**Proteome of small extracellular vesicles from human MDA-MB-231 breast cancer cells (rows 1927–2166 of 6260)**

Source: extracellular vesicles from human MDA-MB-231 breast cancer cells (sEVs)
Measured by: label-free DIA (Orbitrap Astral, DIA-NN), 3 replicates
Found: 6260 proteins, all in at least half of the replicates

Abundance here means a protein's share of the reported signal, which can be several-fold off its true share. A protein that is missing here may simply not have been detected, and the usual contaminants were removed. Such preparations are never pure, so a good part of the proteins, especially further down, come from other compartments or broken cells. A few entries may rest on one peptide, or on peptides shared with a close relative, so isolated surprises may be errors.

| rank | symbol | description | abundance (ppm) | annotated in |
| --- | --- | --- | --- | --- |
| 1927 | GP1BB | Platelet glycoprotein Ib beta chain | 50 | membrane |
| 1928 | EMG1 | Ribosomal RNA small subunit methyltransferase NEP1 | 50 | nucleus and nucleolus |
| 1929 | SLC9A8 | Sodium/hydrogen exchanger 8 | 50 | Golgi and endosome |
| 1930 | RAB20 | Ras-related protein Rab-20 | 50 | Golgi and cytoplasmic vesicle |
| 1931 | HDLBP | Vigilin | 50 | cytoplasm and nucleus |
| 1932 | NCAPG | Condensin complex subunit 3 | 50 | nucleus and cytoplasm |
| 1933 | PBDC1 | Protein PBDC1 | 50 |  |
| 1934 | PACC1 | Proton-activated chloride channel | 50 | cell membrane |
| 1935 | DOCK1 | Dedicator of cytokinesis protein 1 | 50 | cytoplasm and membrane |
| 1936 | ATM | Serine-protein kinase ATM | 50 | nucleus and cytoplasmic vesicle |
| 1937 | TRIP10 | Cdc42-interacting protein 4 | 50 | cytoplasm and cytoskeleton |
| 1938 | PANX1 | Pannexin-1 | 50 | cell membrane and endoplasmic reticulum |
| 1939 | UBR5 | E3 ubiquitin-protein ligase UBR5 | 50 | nucleus and cytoplasm |
| 1940 | AP2A2 | AP-2 complex subunit alpha-2 | 50 | cell membrane and membrane |
| 1941 | SPART | Spartin | 50 | cytoplasm and midbody |
| 1942 | RDH11 | Retinol dehydrogenase 11 | 50 | endoplasmic reticulum |
| 1943 | MAPK13 | Mitogen-activated protein kinase 13 | 50 |  |
| 1944 | WASL | Actin nucleation-promoting factor WASL | 50 | cytoplasm and cytoskeleton |
| 1945 | ENO2 | Gamma-enolase | 50 | cytoplasm and cell membrane |
| 1946 | CCZ1B | Vacuolar fusion protein CCZ1 homolog B | 50 | lysosome |
| 1947 | SLC19A2 | Thiamine transporter 1 | 50 | cell membrane |
| 1948 | FUCA1 | Tissue alpha-L-fucosidase | 50 | lysosome |
| 1949 | HGFAC | Hepatocyte growth factor activator serine protease | 50 | secreted |
| 1950 | SEMA4B | Semaphorin-4B | 50 | membrane |
| 1951 | CSRP1 | Cysteine and glycine-rich protein 1 | 50 | nucleus |
| 1952 | CLNS1A | Methylosome subunit pICln | 50 | cytoplasm and cytosol |
| 1953 | PLRG1 | Pleiotropic regulator 1 | 50 | nucleus |
| 1954 | GOT1 | Aspartate aminotransferase, cytoplasmic | 50 | cytoplasm |
| 1955 | PACS1 | Phosphofurin acidic cluster sorting protein 1 | 50 | Golgi |
| 1956 | CEP250 | Centrosome-associated protein CEP250 | 49 | cytoplasm and perinuclear region |
| 1957 | CSNK2A2 | Casein kinase II subunit alpha' | 49 | nucleus and cytoplasm |
| 1958 | TXNDC5 | Thioredoxin domain-containing protein 5 | 49 | endoplasmic reticulum |
| 1959 | SLC9A6 | Sodium/hydrogen exchanger 6 | 49 | endosome membrane and recycling endosome membrane |
| 1960 | MAD2L1 | Mitotic spindle assembly checkpoint protein MAD2A | 49 | nucleus and chromosome |
| 1961 | TNC | Tenascin | 49 | secreted and extracellular space |
| 1962 | EML2 | Echinoderm microtubule-associated protein-like 2 | 49 | cytoplasm and cytoskeleton |
| 1963 | IGF2BP2 | Insulin-like growth factor 2 mRNA-binding protein 2 | 49 | nucleus and cytoplasm |
| 1964 | ATP6V1H | V-type proton ATPase subunit H | 49 | cytoplasmic vesicle and clathrin-coated vesicle membrane |
| 1965 | TNFRSF1A | Tumor necrosis factor receptor superfamily member 1A | 49 | cell membrane and Golgi |
| 1966 | ATG9A | Autophagy-related protein 9A | 49 | preautophagosomal structure membrane and cytoplasmic vesicle |
| 1967 | LPL | Lipoprotein lipase | 49 | cell membrane and secreted |
| 1968 | COPS2 | COP9 signalosome complex subunit 2 | 49 | cytoplasm and nucleus |
| 1969 | CTSZ | Cathepsin Z | 49 | lysosome |
| 1970 | MYO1E | Unconventional myosin-Ie | 49 | cytoplasm and cytoskeleton |
| 1971 | RPL23A | Large ribosomal subunit protein uL23 | 49 | cytoplasm and nucleus |
| 1972 | GGT5 | Glutathione hydrolase 5 proenzyme | 49 | membrane |
| 1973 | UBE2I | SUMO-conjugating enzyme UBC9 | 49 | nucleus and cytoplasm |
| 1974 | RSL1D1 | Ribosomal L1 domain-containing protein 1 | 49 | nucleus and nucleolus |
| 1975 | IL1RAP | Interleukin-1 receptor accessory protein | 49 | cell membrane and secreted |
| 1976 | BTN3A3 | Butyrophilin subfamily 3 member A3 | 48 | cell membrane |
| 1977 | VPS16 | Vacuolar protein sorting-associated protein 16 homolog | 48 | late endosome membrane and lysosome |
| 1978 | SEC24A | Protein transport protein Sec24A | 48 | cytoplasmic vesicle and copii-coated vesicle membrane |
| 1979 | STRN3 | Striatin-3 | 48 | cytoplasm and membrane |
| 1980 | RHOF | Rho-related GTP-binding protein RhoF | 48 | cell membrane and cytoplasm |
| 1981 | CSDE1 | Cold shock domain-containing protein E1 | 48 | cytoplasm and stress granule |
| 1982 | ATRIP | ATR-interacting protein | 48 | nucleus |
| 1983 | TTL | Tubulin--tyrosine ligase | 48 |  |
| 1984 | USP15 | Ubiquitin carboxyl-terminal hydrolase 15 | 48 | cytoplasm and nucleus |
| 1985 | PKP4 | Plakophilin-4 | 48 | cell junction and desmosome |
| 1986 | UAP1L1 | UDP-N-acetylhexosamine pyrophosphorylase-like protein 1 | 48 |  |
| 1987 | UPP1 | Uridine phosphorylase 1 | 48 |  |
| 1988 | FUCA2 | Plasma alpha-L-fucosidase | 48 | secreted |
| 1989 | DMBT1 | Scavenger receptor cysteine-rich domain-containing protein DMBT1 | 48 | secreted |
| 1990 | PSMG2 | Proteasome assembly chaperone 2 | 48 | nucleus |
| 1991 | OLFML2A | Olfactomedin-like protein 2A | 48 | secreted |
| 1992 | GBE1 | 1,4-alpha-glucan-branching enzyme | 48 |  |
| 1993 | RPL32 | Large ribosomal subunit protein eL32 | 48 | cytoplasm |
| 1994 | SPG21 | Maspardin | 48 | cytoplasm and cytosol |
| 1995 | HPRT1 | Hypoxanthine-guanine phosphoribosyltransferase | 48 | cytoplasm |
| 1996 | TBL3 | Transducin beta-like protein 3 | 48 | nucleus and nucleolus |
| 1997 | CAPN5 | Calpain-5 | 48 |  |
| 1998 | CWC22 | Pre-mRNA-splicing factor CWC22 homolog | 48 | nucleus |
| 1999 | NEDD8 | Ubiquitin-like protein NEDD8 | 48 | nucleus |
| 2000 | ACAT2 | Acetyl-CoA acetyltransferase, cytosolic | 48 | cytoplasm and cytosol |
| 2001 | FABP5 | Fatty acid-binding protein 5 | 47 | cytoplasm and nucleus |
| 2002 | RRP12 | RRP12-like protein | 47 | nucleus and nucleolus |
| 2003 | PLA2G7 | Platelet-activating factor acetylhydrolase | 47 | secreted and extracellular space |
| 2004 | STAT3 | Signal transducer and activator of transcription 3 | 47 | cytoplasm and nucleus |
| 2005 | CLTB | Clathrin light chain B | 47 | cytoplasmic vesicle membrane and membrane |
| 2006 | GEMIN4 | Gem-associated protein 4 | 47 | cytoplasm and nucleus |
| 2007 | HNRNPUL1 | Heterogeneous nuclear ribonucleoprotein U-like protein 1 | 47 | nucleus |
| 2008 | UBE2E3 | Ubiquitin-conjugating enzyme E2 E3 | 47 | nucleus and cytoplasm |
| 2009 | LAMTOR2 | Ragulator complex protein LAMTOR2 | 47 | late endosome membrane and lysosome |
| 2010 | MICAL1 | [F-actin]-monooxygenase MICAL1 | 47 | cytoplasm and cytoskeleton |
| 2011 | USP7 | Ubiquitin carboxyl-terminal hydrolase 7 | 47 | nucleus and cytoplasm |
| 2012 | FNDC3B | Fibronectin type III domain-containing protein 3B | 47 | membrane |
| 2013 | IFNGR1 | Interferon gamma receptor 1 | 47 | cell membrane |
| 2014 | CHERP | Calcium homeostasis endoplasmic reticulum protein | 47 | cytoplasm and perinuclear region |
| 2015 | POLDIP3 | Polymerase delta-interacting protein 3 | 47 | nucleus and cytoplasm |
| 2016 | CMTR1 | Cap-specific mRNA (nucleoside-2'-O-)-methyltransferase 1 | 47 | nucleus |
| 2017 | ATP13A2 | Polyamine-transporting ATPase 13A2 | 47 | lysosome and late endosome membrane |
| 2018 | ELMO2 | Engulfment and cell motility protein 2 | 47 | cytoplasm and cytosol |
| 2019 | PLOD3 | Multifunctional procollagen lysine hydroxylase and glycosyltransferase LH3 | 47 | rough endoplasmic reticulum and endoplasmic reticulum |
| 2020 | CDC5L | Cell division cycle 5-like protein | 47 | nucleus and cytoplasm |
| 2021 | CRYZ | Quinone oxidoreductase | 47 | cytoplasm |
| 2022 | TNFRSF12A | Tumor necrosis factor receptor superfamily member 12A | 47 | membrane |
| 2023 | DKC1 | H/ACA ribonucleoprotein complex subunit DKC1 | 47 | nucleus and nucleolus |
| 2024 | ANAPC1 | Anaphase-promoting complex subunit 1 | 47 |  |
| 2025 | UBE2L3 | Ubiquitin-conjugating enzyme E2 L3 | 47 | nucleus and cytoplasm |
| 2026 | GRHPR | Glyoxylate reductase/hydroxypyruvate reductase | 47 |  |
| 2027 | GNA12 | Guanine nucleotide-binding protein subunit alpha-12 | 47 | cell membrane and lateral cell membrane |
| 2028 | NRBP1 | Nuclear receptor-binding protein | 47 | cytoplasm and cell cortex |
| 2029 | AP3M1 | AP-3 complex subunit mu-1 | 47 | Golgi and cytoplasmic vesicle membrane |
| 2030 | KLC1 | Kinesin light chain 1 | 47 | cell projection and growth cone |
| 2031 | STAM2 | Signal transducing adapter molecule 2 | 47 | cytoplasm and early endosome membrane |
| 2032 | PALLD | Palladin | 47 | cytoplasm and cytoskeleton |
| 2033 | PPWD1 | Peptidylprolyl isomerase domain and WD repeat-containing protein 1 | 47 | nucleus |
| 2034 | ACTR1B | Beta-centractin | 46 | cytoplasm and cytoskeleton |
| 2035 | EWSR1 | RNA-binding protein EWS | 46 | nucleus and cytoplasm |
| 2036 | THOC6 | THO complex subunit 6 | 46 | nucleus |
| 2037 | HAS2 | Hyaluronan synthase 2 | 46 | cell membrane and endoplasmic reticulum |
| 2038 | MPST | 3-mercaptopyruvate sulfurtransferase | 46 | cytoplasm and mitochondrion |
| 2039 | RILPL1 | RILP-like protein 1 | 46 | cytoplasm and cytosol |
| 2040 | ARHGAP17 | Rho GTPase-activating protein 17 | 46 | membrane and cytoplasm |
| 2041 | SUSD3 | Sushi domain-containing protein 3 | 46 | cell membrane |
| 2042 | ANGPTL2 | Angiopoietin-related protein 2 | 46 | secreted |
| 2043 | PDCD5 | Programmed cell death protein 5 | 46 |  |
| 2044 | CORO1A | Coronin-1A | 46 | cytoplasm and cytoskeleton |
| 2045 | MDK | Midkine | 46 | secreted |
| 2046 | DERA | Deoxyribose-phosphate aldolase | 46 | cytoplasm and cytoplasmic granule |
| 2047 | MAGOHB | Protein mago nashi homolog 2 | 46 | nucleus |
| 2048 | TMEM51 | Transmembrane protein 51 | 46 | membrane |
| 2049 | MBLAC2 | Acyl-coenzyme A thioesterase MBLAC2 | 46 | endoplasmic reticulum and cell membrane |
| 2050 | INPP5A | Inositol polyphosphate-5-phosphatase A | 46 | cell membrane and cell projection |
| 2051 | TIPRL | TIP41-like protein | 46 | cytoplasm |
| 2052 | TSPAN5 | Tetraspanin-5 | 46 | cell membrane |
| 2053 | UTRN | Utrophin | 46 | postsynaptic cell membrane and cytoplasm |
| 2054 | GNB4 | Guanine nucleotide-binding protein subunit beta-4 | 46 |  |
| 2055 | ARL13B | ADP-ribosylation factor-like protein 13B | 46 | cell projection and cilium membrane |
| 2056 | RNF11 | RING finger protein 11 | 46 | early endosome and recycling endosome |
| 2057 | LCAT | Phosphatidylcholine-sterol acyltransferase | 45 | secreted |
| 2058 | FDXR | NADPH:adrenodoxin oxidoreductase, mitochondrial | 45 | mitochondrion |
| 2059 | ACOT1 | Acyl-coenzyme A thioesterase 1 | 45 | cytoplasm and cytosol |
| 2060 | P2RX4 | P2X purinoceptor 4 | 45 | cell membrane and lysosome |
| 2061 | RABGGTB | Geranylgeranyl transferase type-2 subunit beta | 45 |  |
| 2062 | ARFGEF2 | Brefeldin A-inhibited guanine nucleotide-exchange protein 2 | 45 | cytoplasm and membrane |
| 2063 | PUF60 | Poly(U)-binding-splicing factor PUF60 | 45 | nucleus |
| 2064 | POLR1D | DNA-directed RNA polymerases I and III subunit RPAC2 | 45 | nucleus and nucleolus |
| 2065 | IGFBP3 | Insulin-like growth factor-binding protein 3 | 45 | secreted and nucleus |
| 2066 | SMC3 | Structural maintenance of chromosomes protein 3 | 45 | nucleus and chromosome |
| 2067 | TMA7B | Translation machinery-associated protein 7B | 45 |  |
| 2068 | GSTM1 | Glutathione S-transferase Mu 1 | 45 | cytoplasm |
| 2069 | EXOC5 | Exocyst complex component 5 | 45 | cytoplasm and midbody |
| 2070 | DDX41 | Probable ATP-dependent RNA helicase DDX41 | 45 | nucleus and cytoplasm |
| 2071 | NNMT | Nicotinamide N-methyltransferase | 45 | cytoplasm |
| 2072 | SUPT6H | Transcription elongation factor SPT6 | 45 | nucleus |
| 2073 | NCBP1 | Nuclear cap-binding protein subunit 1 | 45 | nucleus and cytoplasm |
| 2074 | IPO9 | Importin-9 | 45 | cytoplasm and nucleus |
| 2075 | ANTXR1 | Anthrax toxin receptor 1 | 45 | cell membrane and cell projection |
| 2076 | STX5 | Syntaxin-5 | 45 | endoplasmic reticulum and Golgi |
| 2077 | NHLRC2 | NHL repeat-containing protein 2 | 45 | cytoplasm and cytosol |
| 2078 | NUP188 | Nucleoporin NUP188 | 45 | nucleus and nuclear pore complex |
| 2079 | TUBGCP4 | Gamma-tubulin complex component 4 | 45 | cytoplasm and cytoskeleton |
| 2080 | PSMD9 | 26S proteasome non-ATPase regulatory subunit 9 | 45 |  |
| 2081 | MYCBP2 | E3 ubiquitin-protein ligase MYCBP2 | 45 | nucleus and cell projection |
| 2082 | GSDMD | Gasdermin-D | 45 | cytoplasm and cytosol |
| 2083 | SF3B6 | Splicing factor 3B subunit 6 | 45 | nucleus |
| 2084 | WDR43 | WD repeat-containing protein 43 | 44 | nucleus and nucleolus |
| 2085 | EGFL7 | Epidermal growth factor-like protein 7 | 44 | secreted and extracellular space |
| 2086 | PI4KA | Phosphatidylinositol 4-kinase alpha | 44 | cytoplasm and cell membrane |
| 2087 | PAIP1 | Polyadenylate-binding protein-interacting protein 1 | 44 | cytoplasm |
| 2088 | EHBP1 | EH domain-binding protein 1 | 44 | cytoplasm and membrane |
| 2089 | USP8 | Ubiquitin carboxyl-terminal hydrolase 8 | 44 | cytoplasm and nucleus |
| 2090 | AMIGO2 | Amphoterin-induced protein 2 | 44 | cell membrane and nucleus |
| 2091 | STK26 | Serine/threonine-protein kinase 26 | 44 | cytoplasm and Golgi |
| 2092 | HNRNPH3 | Heterogeneous nuclear ribonucleoprotein H3 | 44 | nucleus |
| 2093 | DERL1 | Derlin-1 | 44 | endoplasmic reticulum |
| 2094 | VPS18 | Vacuolar protein sorting-associated protein 18 homolog | 44 | late endosome membrane and lysosome |
| 2095 | SUMO1 | Small ubiquitin-related modifier 1 | 44 | nucleus and cytoplasm |
| 2096 | SMAD5 | Mothers against decapentaplegic homolog 5 | 44 | cytoplasm and nucleus |
| 2097 | ARF5 | ADP-ribosylation factor 5 | 44 | Golgi and cytoplasm |
| 2098 | FXR2 | RNA-binding protein FXR2 | 44 | cytoplasm and cytoplasmic ribonucleoprotein granule |
| 2099 | COG4 | Conserved oligomeric Golgi complex subunit 4 | 44 | cytoplasm and cytosol |
| 2100 | CRKL | Crk-like protein | 44 |  |
| 2101 | PRPSAP2 | Phosphoribosyl pyrophosphate synthase-associated protein 2 | 44 |  |
| 2102 | H2AC6 | Histone H2A type 1-C | 44 | nucleus and chromosome |
| 2103 | EDF1 | Endothelial differentiation-related factor 1 | 44 | cytoplasm and nucleus |
| 2104 | ERGIC1 | Endoplasmic reticulum-Golgi intermediate compartment protein 1 | 44 | endoplasmic reticulum and Golgi |
| 2105 | PPP6R1 | Serine/threonine-protein phosphatase 6 regulatory subunit 1 | 44 | cytoplasm |
| 2106 | SNX33 | Sorting nexin-33 | 44 | cytoplasm and cytosol |
| 2107 | LSM12 | Protein LSM12 | 44 | cytoplasm |
| 2108 | CPSF1 | Cleavage and polyadenylation specificity factor subunit 1 | 44 | nucleus and nucleoplasm |
| 2109 | CTPS2 | CTP synthase 2 | 44 |  |
| 2110 | CHMP1B | Charged multivesicular body protein 1b | 44 | cytoplasm and cytosol |
| 2111 | CCDC22 | Coiled-coil domain-containing protein 22 | 44 | endosome and cytoplasm |
| 2112 | APBB2 | Amyloid beta precursor protein binding family B member 2 | 44 | endoplasmic reticulum and Golgi |
| 2113 | EXOSC6 | Exosome complex component MTR3 | 44 | cytoplasm and nucleus |
| 2114 | REEP5 | Receptor expression-enhancing protein 5 | 44 | endoplasmic reticulum and sarcoplasmic reticulum membrane |
| 2115 | DDAH2 | Putative hydrolase DDAH2 | 44 | cytoplasm and mitochondrion |
| 2116 | SLC20A2 | Sodium-dependent phosphate transporter 2 | 44 | cell membrane and apical cell membrane |
| 2117 | NCAPH | Condensin complex subunit 2 | 44 | nucleus and cytoplasm |
| 2118 | OSBPL9 | Oxysterol-binding protein-related protein 9 | 44 | late endosome membrane and Golgi |
| 2119 | CD99L2 | CD99 antigen-like protein 2 | 44 | cell membrane and cell junction |
| 2120 | SIDT2 | SID1 transmembrane family member 2 | 44 | lysosome and cell membrane |
| 2121 | ALDH1B1 | Aldehyde dehydrogenase X, mitochondrial | 44 | mitochondrion |
| 2122 | PLEKHF1 | Pleckstrin homology domain-containing family F member 1 | 44 | nucleus and cytoplasm |
| 2123 | SCAMP1 | Secretory carrier-associated membrane protein 1 | 44 | Golgi and recycling endosome membrane |
| 2124 | MAPKAPK2 | MAP kinase-activated protein kinase 2 | 44 | cytoplasm and nucleus |
| 2125 | TMEM44 | Transmembrane protein 44 | 44 | membrane |
| 2126 | DCTN3 | Dynactin subunit 3 | 43 | cytoplasm and cytoskeleton |
| 2127 | TAX1BP1 | Tax1-binding protein 1 | 43 | cytoplasm and mitochondrion |
| 2128 | WDR36 | WD repeat-containing protein 36 | 43 | nucleus and nucleolus |
| 2129 | MKI67 | Proliferation marker protein Ki-67 | 43 | chromosome and nucleus |
| 2130 | KIFC1 | Kinesin-like protein KIFC1 | 43 | nucleus and cytoplasm |
| 2131 | GNL3 | Guanine nucleotide-binding protein-like 3 | 43 | nucleus and nucleolus |
| 2132 | CYTH1 | Cytohesin-1 | 43 | cell membrane and cytoplasm |
| 2133 | GSS | Glutathione synthetase | 43 |  |
| 2134 | SGCE | Epsilon-sarcoglycan | 43 | cell membrane and sarcolemma |
| 2135 | PRRC2A | Protein PRRC2A | 43 | cytoplasm and nucleus |
| 2136 | DUSP23 | Dual specificity protein phosphatase 23 | 43 | cytoplasm and cytosol |
| 2137 | IDH3A | Isocitrate dehydrogenase [NAD] subunit alpha, mitochondrial | 43 | mitochondrion |
| 2138 | PAF1 | RNA polymerase II-associated factor 1 homolog | 43 | nucleus |
| 2139 | HNRNPA0 | Heterogeneous nuclear ribonucleoprotein A0 | 43 | nucleus |
| 2140 | CBX3 | Chromobox protein homolog 3 | 43 | nucleus |
| 2141 | DDX18 | ATP-dependent RNA helicase DDX18 | 43 | nucleus and nucleolus |
| 2142 | BCAT1 | Branched-chain-amino-acid aminotransferase, cytosolic | 43 | cytoplasm |
| 2143 | CMBL | Carboxymethylenebutenolidase homolog | 43 | cytoplasm and cytosol |
| 2144 | COG7 | Conserved oligomeric Golgi complex subunit 7 | 43 | Golgi |
| 2145 | B2M | Beta-2-microglobulin | 43 | secreted and cell surface |
| 2146 | SLC22A3 | Solute carrier family 22 member 3 | 43 | cell membrane and apical cell membrane |
| 2147 | ARAP1 | Arf-GAP with Rho-GAP domain, ANK repeat and PH domain-containing protein 1 | 43 | cytoplasm and Golgi |
| 2148 | APEH | Acylamino-acid-releasing enzyme | 43 | cytoplasm |
| 2149 | NUP155 | Nuclear pore complex protein Nup155 | 43 | nucleus and nuclear pore complex |
| 2150 | GNPDA1 | Glucosamine-6-phosphate deaminase 1 | 43 | cytoplasm |
| 2151 | MRPL24 | Large ribosomal subunit protein uL24m | 43 | mitochondrion |
| 2152 | PFAS | Phosphoribosylformylglycinamidine synthase | 43 | cytoplasm |
| 2153 | RAB1C | Putative Ras-related protein Rab-1C | 43 | membrane and cytoplasm |
| 2154 | TRAP1 | Heat shock protein 75 kDa, mitochondrial | 43 | mitochondrion |
| 2155 | PWP2 | Periodic tryptophan protein 2 homolog | 43 | nucleus and nucleolus |
| 2156 | RNMT | mRNA cap guanine-N(7) methyltransferase | 43 | nucleus |
| 2157 | MCMBP | Mini-chromosome maintenance complex-binding protein | 43 | nucleus |
| 2158 | AP3S1 | AP-3 complex subunit sigma-1 | 43 | Golgi and cytoplasmic vesicle membrane |
| 2159 | MBTPS1 | Membrane-bound transcription factor site-1 protease | 43 | endoplasmic reticulum and Golgi |
| 2160 | MTPN | Myotrophin | 43 | cytoplasm and nucleus |
| 2161 | VPS53 | Vacuolar protein sorting-associated protein 53 homolog | 43 | Golgi and endosome membrane |
| 2162 | AOC3 | Amine oxidase [copper-containing] 3 | 43 | cell membrane |
| 2163 | FAM91A1 | Protein FAM91A1 | 43 | Golgi and cytoplasmic vesicle |
| 2164 | RMND1 | Required for meiotic nuclear division protein 1 homolog | 42 | mitochondrion |
| 2165 | YARS2 | Tyrosine--tRNA ligase, mitochondrial | 42 | mitochondrion |
| 2166 | ACSL3 | Fatty acid CoA ligase Acsl3 | 42 | mitochondrion and peroxisome |